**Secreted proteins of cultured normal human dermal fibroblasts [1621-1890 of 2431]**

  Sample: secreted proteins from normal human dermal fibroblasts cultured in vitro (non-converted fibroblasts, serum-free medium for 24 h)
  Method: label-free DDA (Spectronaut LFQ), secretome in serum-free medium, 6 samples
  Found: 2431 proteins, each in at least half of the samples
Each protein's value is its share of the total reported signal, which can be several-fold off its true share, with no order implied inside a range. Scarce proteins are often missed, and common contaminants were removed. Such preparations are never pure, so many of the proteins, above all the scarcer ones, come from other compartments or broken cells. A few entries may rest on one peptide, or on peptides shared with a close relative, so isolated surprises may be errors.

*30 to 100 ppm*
  A4GALT [Q9NPC4] | usual location: Golgi
  AASDHPPT [Q9NRN7] | usual location: cytoplasm and cytosol
  ACADVL [P49748] | usual location: mitochondrion
  ACBD3 [Q9H3P7] | usual location: Golgi and mitochondrion
  ACTBL2 [Q562R1] | usual location: cytoplasm and cytoskeleton
  ADAM15 [Q13444] | usual location: endomembrane system and cell junction
  ADD1 [P35611] | usual location: cytoplasm and cytoskeleton
  AP3D1 [O14617] | usual location: cytoplasm and Golgi
  ARF6 [P62330] | usual location: cytoplasm and cytosol
  ARL6IP5 [O75915] | usual location: endoplasmic reticulum and cell membrane
  ATP6V1F [Q16864] | usual location: cytoplasmic vesicle and secretory vesicle
  BCL2L13 [Q9BXK5] | usual location: mitochondrion and nucleus
  BMP2 [P12643] | usual location: secreted
  CALB2 [P22676] | usual location: synapse and cell projection
  CHST3 [Q7LGC8] | usual location: Golgi
  COL4A1 [P02462] | usual location: secreted and extracellular space
  CSTF2 [P33240] | usual location: nucleus
  CTPS1 [P17812] | usual location: cytoplasm and cytosol
  CUL4B [Q13620] | usual location: cytoplasm and nucleus
  DCPS [Q96C86] | usual location: cytoplasm and nucleus
  DDX5 [P17844] | usual location: nucleus and nucleolus
  DFFA [O00273] | usual location: cytoplasm
  DNAJB4 [Q9UDY4] | usual location: cytoplasm and cell membrane
  EIF2B1 [Q14232] | usual location: cytoplasm and cytosol
  EPN1 [Q9Y6I3] | usual location: cytoplasm and cell membrane
  ETFB [P38117] | usual location: mitochondrion
  EWSR1 [Q01844] | usual location: nucleus and cytoplasm
  FARSA [Q9Y285] | usual location: cytoplasm
  FLII [Q13045] | usual location: nucleus and cytoplasm
  GATD3 [P0DPI2] | usual location: mitochondrion
  GNA13 [Q14344] | usual location: cell membrane and melanosome
  GPX4 [P36969] | usual location: mitochondrion and cytoplasm
  GXYLT1 [Q4G148] | usual location: membrane
  HSPB8 [Q9UJY1] | usual location: cytoplasm and nucleus
  IARS2 [Q9NSE4] | usual location: mitochondrion
  IMPDH2 [P12268] | usual location: cytoplasm and nucleus
  ITFG1 [Q8TB96] | usual location: secreted and membrane
  ITGA5 [P08648] | usual location: cell membrane and cell junction
  LSS [P48449] | usual location: endoplasmic reticulum
  MAP2K2 [P36507] | usual location: cytoplasm and membrane
  MIEN1 [Q9BRT3] | usual location: cytoplasm and cytosol
  MTSS2 [Q765P7] | usual location: cytoplasm and cell projection
  NAA50 [Q9GZZ1] | usual location: cytoplasm and nucleus
  NCAM1 [P13591] | usual location: cell membrane and secreted
  NEDD4 [P46934] | usual location: cytoplasm and nucleus
  NEO1 [Q92859] | usual location: cell membrane
  NIBAN1 [Q9BZQ8] | usual location: cytoplasm and membrane
  NIF3L1 [Q9GZT8] | usual location: cytoplasm and nucleus
  NIPSNAP3A [Q9UFN0] | usual location: cytoplasm and cytosol
  PARP1 [P09874] | usual location: chromosome and nucleus
  PAWR [Q96IZ0] | usual location: cytoplasm and nucleus
  PCDH18 [Q9HCL0] | usual location: cell membrane
  PCDHGA11 [Q9Y5H2] | usual location: cell membrane
  PGP [A6NDG6]
  PLAT [P00750] | usual location: secreted and extracellular space
  PLPBP [O94903]
  PPP5C [P53041] | usual location: nucleus and cytoplasm
  PSMD5 [Q16401]
  PYCARD [Q9ULZ3] | usual location: cytoplasm and inflammasome
  PYM1 [Q9BRP8] | usual location: cytoplasm and nucleus
  QDPR [P09417]
  RANGAP1 [P46060] | usual location: cytoplasm and nucleus
  RHOG [P84095] | usual location: cell membrane
  RPL24 [P83731] | usual location: cytoplasm
  RPL34 [P49207] | usual location: cytoplasm and cytosol
  RPL38 [P63173] | usual location: cytoplasm
  SF3A2 [Q15428] | usual location: nucleus
  SORBS3 [O60504] | usual location: cell junction and cytoplasm
  SPART [Q8N0X7] | usual location: cytoplasm and midbody
  STK10 [O94804] | usual location: cell membrane
  VDAC2 [P45880] | usual location: mitochondrion and membrane
  WASH3P/WASH2P [C4AMC7] | usual location: early endosome and early endosome membrane
  WASL [O00401] | usual location: cytoplasm and cytoskeleton
  YBX3 [P16989] | usual location: cytoplasm and nucleus

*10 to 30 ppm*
  ABI1 [Q8IZP0] | usual location: cytoplasm and nucleus
  ACOT1 [Q86TX2] | usual location: cytoplasm and cytosol
  ADI1 [Q9BV57] | usual location: cytoplasm and nucleus
  ADRM1 [Q16186] | usual location: cytoplasm and nucleus
  ADSL [P30566]
  AIFM1 [O95831] | usual location: mitochondrion and cytoplasm
  ANG [P03950] | usual location: secreted and nucleus
  ANK2 [A0A5F9ZGS5]
  AP1G1 [O43747] | usual location: Golgi and cytoplasmic vesicle
  AP2S1 [P53680] | usual location: cell membrane and membrane
  ARF4 [P18085] | usual location: Golgi and membrane
  ARFGAP1 [Q8N6T3] | usual location: cytoplasm and Golgi
  ARHGAP18 [Q8N392] | usual location: cytoplasm
  ATP2B1 [P20020] | usual location: cell membrane and basolateral cell membrane
  ATP5F1D [P30049] | usual location: mitochondrion
  ATXN2L [Q8WWM7] | usual location: membrane and cytoplasm
  B3GAT3 [O94766] | usual location: Golgi
  BICD2 [Q8TD16] | usual location: Golgi and cytoplasm
  BPNT2 [Q9NX62] | usual location: Golgi
  BST1 [Q10588] | usual location: cell membrane
  BTF3 [P20290] | usual location: cytoplasm and nucleus
  BZW2 [Q9Y6E2] | usual location: cytoplasm
  C1GALT1C1 [Q96EU7] | usual location: membrane
  CAMK1 [Q14012] | usual location: cytoplasm and nucleus
  CASP3 [P42574] | usual location: cytoplasm
  CBX1 [P83916] | usual location: nucleus
  CCBE1 [Q6UXH8] | usual location: secreted
  CCN1 [O00622] | usual location: secreted
  CD2AP [Q9Y5K6] | usual location: cytoplasm and cytoskeleton
  CD46 [P15529] | usual location: cytoplasmic vesicle and secretory vesicle
  CD9 [P21926] | usual location: cell membrane and membrane
  CDK5RAP3 [Q96JB5] | usual location: endoplasmic reticulum and cytoplasm
  CHMP2A [O43633] | usual location: late endosome membrane and nucleus
  CHMP3 [Q9Y3E7] | usual location: cytoplasm and cytosol
  CIAO1 [O76071] | usual location: cytoplasm
  CIRBP [Q14011] | usual location: nucleus and nucleoplasm
  CLIP2 [Q9UDT6] | usual location: cytoplasm and cytoskeleton
  CNN1 [P51911]
  CNPY3 [Q9BT09] | usual location: endoplasmic reticulum
  CNPY4 [Q8N129] | usual location: secreted
  COX4I1 [P13073] | usual location: mitochondrion
  CRELD2 [Q6UXH1] | usual location: endoplasmic reticulum
  CTBP1 [Q13363] | usual location: cytoplasm and nucleus
  CYBRD1 [Q53TN4] | usual location: cell membrane and apical cell membrane
  CYRIB [Q9NUQ9] | usual location: membrane and mitochondrion
  DDX17 [Q92841] | usual location: nucleus and nucleolus
  DIAPH1 [O60610] | usual location: cell membrane and cell projection
  DNAJB9 [Q9UBS3] | usual location: endoplasmic reticulum
  DNAJC5 [Q9H3Z4] | usual location: cytoplasm and cytosol
  DNM1 [Q05193] | usual location: cell membrane and membrane
  DNM1L [O00429] | usual location: cytoplasm and cytosol
  DPP9 [Q86TI2] | usual location: cytoplasm and cytosol
  DUT [P33316] | usual location: nucleus and mitochondrion
  EHD4 [Q9H223] | usual location: early endosome membrane and recycling endosome membrane
  EIF3H [O15372] | usual location: cytoplasm
  EIF4EBP1 [Q13541] | usual location: cytoplasm and nucleus
  EIF5B [O60841] | usual location: cytoplasm
  EMD [P50402] | usual location: nucleus
  EML1 [O00423] | usual location: cytoplasm and perinuclear region
  EPHB4 [P54760] | usual location: cell membrane
  EPS15 [P42566] | usual location: cytoplasm and cell membrane
  ERAP1 [Q9NZ08] | usual location: endoplasmic reticulum
  FAF1 [Q9UNN5] | usual location: nucleus
  FAHD1 [Q6P587] | usual location: mitochondrion and cytoplasm
  FAHD2A [Q96GK7] | usual location: mitochondrion
  FBLIM1 [Q8WUP2] | usual location: cell junction and focal adhesion
  GALNT15 [Q8N3T1] | usual location: Golgi
  GLRX [P35754] | usual location: cytoplasm
  GNPDA2 [Q8TDQ7] | usual location: cytoplasm
  GOLIM4 [O00461] | usual location: Golgi and endosome membrane
  GPX1 [P07203] | usual location: cytoplasm and mitochondrion
  GREM2 [Q9H772] | usual location: secreted
  GRPEL1 [Q9HAV7] | usual location: mitochondrion
  GUK1 [Q16774] | usual location: photoreceptor inner segment and cytoplasm
  HADH [Q16836] | usual location: mitochondrion
  HDAC2 [Q92769] | usual location: nucleus and cytoplasm
  HLA-E [P13747] | usual location: cell membrane and Golgi
  HMBS [P08397] | usual location: cytoplasm and cytosol
  HS3ST3B1/HS3ST3A1 [Q9Y662] | usual location: Golgi
  HSPB2 [Q16082] | usual location: cytoplasm and nucleus
  HYPK [Q9NX55] | usual location: nucleus and cytoplasm
  IDI1 [Q13907] | usual location: peroxisome
  IGBP1 [P78318] | usual location: cytoplasm
  ITPA [Q9BY32] | usual location: cytoplasm
  JPT2 [Q9H910] | usual location: cytoplasm and nucleus
  LAMA5 [O15230] | usual location: secreted and extracellular space
  LAMTOR1 [Q6IAA8] | usual location: lysosome and late endosome membrane
  LARP1 [Q6PKG0] | usual location: cytoplasm and cytoplasmic granule
  LAYN [Q6UX15] | usual location: membrane
  LIF [P15018] | usual location: secreted
  LNPK [Q9C0E8] | usual location: endoplasmic reticulum
  LOXL1 [Q08397] | usual location: secreted and extracellular space
  LRRC47 [Q8N1G4]
  LRRFIP1 [Q32MZ4] | usual location: nucleus and cytoplasm
  LSM12 [Q3MHD2] | usual location: cytoplasm
  LZIC [Q8WZA0]
  MATN2 [O00339] | usual location: secreted
  MBTPS1 [Q14703] | usual location: endoplasmic reticulum and Golgi
  MGAT2 [Q10469] | usual location: Golgi
  MIA3 [Q5JRA6] | usual location: endoplasmic reticulum
  MICA [Q29983] | usual location: cell membrane and cytoplasm
  MRI1 [Q9BV20] | usual location: nucleus and cytoplasm
  MVD [P53602] | usual location: cytoplasm
  MYO1D [O94832] | usual location: cytoplasm and perikaryon
  NAA10 [P41227] | usual location: cytoplasm and nucleus
  NAAA [Q02083] | usual location: lysosome and membrane
  NECAP2 [Q9NVZ3] | usual location: cytoplasmic vesicle and clathrin-coated vesicle membrane
  NHERF1 [O14745] | usual location: cytoplasm and apical cell membrane
  NHLRC3 [Q5JS37] | usual location: secreted
  NOTCH3 [Q9UM47] | usual location: cell membrane and nucleus
  NPTX1 [Q15818] | usual location: secreted and cytoplasmic vesicle
  NT5C [Q8TCD5] | usual location: cytoplasm
  NUDT2 [P50583]
  OPLAH [O14841] | usual location: cytoplasm and cytosol
  PAIP1 [Q9H074] | usual location: cytoplasm
  PCOLCE2 [Q9UKZ9] | usual location: secreted
  PCYT1A [P49585] | usual location: cytoplasm and cytosol
  PDCD1LG2 [Q9BQ51] | usual location: secreted and endomembrane system
  PFDN5 [Q99471] | usual location: nucleus and cytoplasm
  PIN4 [Q9Y237] | usual location: nucleus and nucleolus
  PLCB4 [A0A7P0MRI8]
  PLCD1 [P51178]
  PPIL3 [Q9H2H8]
  PPME1 [Q9Y570]
  PPP1R12C [Q9BZL4] | usual location: cytoplasm and cytoskeleton
  PPP2R2A [P63151]
  PREPL [Q4J6C6] | usual location: cytoplasm and cytosol
  PRKAA1 [Q13131] | usual location: cytoplasm and nucleus
  PRPF19 [Q9UMS4] | usual location: nucleus and nucleoplasm
  PSMB9 [P28065] | usual location: cytoplasm and nucleus
  PSPC1 [Q8WXF1] | usual location: nucleus and nucleolus
  PTGFRN [Q9P2B2] | usual location: endoplasmic reticulum and Golgi
  PTGIS [Q16647] | usual location: endoplasmic reticulum
  PTRHD1 [Q6GMV3]
  RAB11FIP5 [Q9BXF6] | usual location: cytoplasm and recycling endosome membrane
  RAB14 [P61106] | usual location: recycling endosome and early endosome membrane
  RAB6A [P20340] | usual location: Golgi and cytoplasmic vesicle
  RAD23A [P54725] | usual location: nucleus
  RAP1GDS1 [P52306] | usual location: cytoplasm and cytosol
  RILPL1 [Q5EBL4] | usual location: cytoplasm and cytosol
  ROCK1 [Q13464] | usual location: cytoplasm and cytoskeleton
  RPL18A [Q02543] | usual location: cytoplasm
  RPL23 [P62829] | usual location: cytoplasm
  RPL30 [P62888] | usual location: cytoplasm
  RPL35A [P18077] | usual location: cytoplasm
  RPL36A [P83881] | usual location: cytoplasm
  RRAS [P10301] | usual location: cell membrane
  S100A8 [P05109] | usual location: secreted and cytoplasm
  SAFB [Q15424] | usual location: nucleus
  SARNP [P82979] | usual location: nucleus
  SCRIB [Q14160] | usual location: cell membrane and cell junction
  SDC1 [P18827] | usual location: membrane and secreted
  SEC24C [P53992] | usual location: cytoplasmic vesicle and copii-coated vesicle membrane
  SEMA3C [Q99985] | usual location: secreted
  SF1 [Q15637] | usual location: nucleus
  SFRP2 [Q96HF1] | usual location: secreted
  SFRP4 [Q6FHJ7] | usual location: secreted
  SGTB [Q96EQ0]
  SH3BP5L [Q7L8J4]
  SH3GLB1 [Q9Y371] | usual location: cytoplasm and Golgi
  SLC7A1 [P30825] | usual location: cell membrane
  SMARCC2 [Q8TAQ2] | usual location: nucleus
  SNED1 [Q8TER0] | usual location: secreted and extracellular space
  SNRPGP15/SNRPG [A8MWD9] | usual location: nucleus
  SNTB2 [Q13425] | usual location: membrane and cytoplasmic vesicle
  SORD [Q00796] | usual location: mitochondrion and cell projection
  SRSF4 [Q08170] | usual location: nucleus
  SSBP1 [Q04837] | usual location: mitochondrion
  STAU1 [O95793] | usual location: cytoplasm and rough endoplasmic reticulum
  STIM1 [Q13586] | usual location: cell membrane and endoplasmic reticulum
  STK24 [Q9Y6E0] | usual location: cytoplasm and nucleus
  STX2 [P32856] | usual location: membrane
  TAF15 [Q92804] | usual location: nucleus and cytoplasm
  TATDN1 [Q6P1N9] | usual location: nucleus
  TES [Q9UGI8] | usual location: cytoplasm and cell junction
  THOC3 [Q96J01] | usual location: nucleus
  TIGAR [Q9NQ88] | usual location: cytoplasm and nucleus
  TMED9 [Q9BVK6] | usual location: endoplasmic reticulum and Golgi
  TOR1AIP1 [Q5JTV8] | usual location: nucleus
  TP53BP1 [Q12888] | usual location: nucleus and chromosome
  TRADD [Q15628] | usual location: nucleus and cytoplasm
  TTYH3 [Q9C0H2] | usual location: cell membrane
  UAP1L1 [Q3KQV9]
  UBA2 [Q9UBT2] | usual location: cytoplasm and nucleus
  UBE2Q1 [Q7Z7E8] | usual location: nucleus and cell projection
  UBXN1 [Q04323] | usual location: cytoplasm
  UFD1 [Q92890] | usual location: nucleus and cytoplasm
  UPF3B [Q9BZI7] | usual location: nucleus and cytoplasm
  USP15 [Q9Y4E8] | usual location: cytoplasm and nucleus
  VDAC1 [P21796] | usual location: mitochondrion and cell membrane
  VPS25 [Q9BRG1] | usual location: cytoplasm and endosome membrane
  VTA1 [Q9NP79] | usual location: cytoplasm and endosome membrane
  WASHC2A [Q641Q2] | usual location: early endosome membrane and cell membrane
  WBP2 [Q969T9] | usual location: cytoplasm and nucleus
  ZBTB8OS [Q8IWT0]
  ZNF207 [O43670] | usual location: nucleus and chromosome